vac8 Vacuolar protein 8, Schizosaccharomyces pombe

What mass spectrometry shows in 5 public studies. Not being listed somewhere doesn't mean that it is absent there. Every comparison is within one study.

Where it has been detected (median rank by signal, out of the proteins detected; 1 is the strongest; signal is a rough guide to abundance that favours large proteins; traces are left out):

- cultured cells	#1400 of 2400 (3 studies, 1100 to 1500)

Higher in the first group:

- Schizosaccharomyces pombe whole-cell lysates; phosphate-free medium for 4 h vs before starvation: 1.5×
- Schizosaccharomyces pombe whole-cell lysates; phosphate-free medium for 8 h vs before starvation: 1.9×
- Schizosaccharomyces pombe whole-cell lysates; phosphate-free medium for 12 h vs before starvation: 2.1×
- Schizosaccharomyces pombe whole-cell lysates; phosphate-free medium for 24 h vs before starvation: 2×
- culture medium of Schizosaccharomyces pombe cells grown in defined synthetic medium for 12 h; phosphate starvation for 12 h vs phosphate-replete medium: 2.3× (n=3)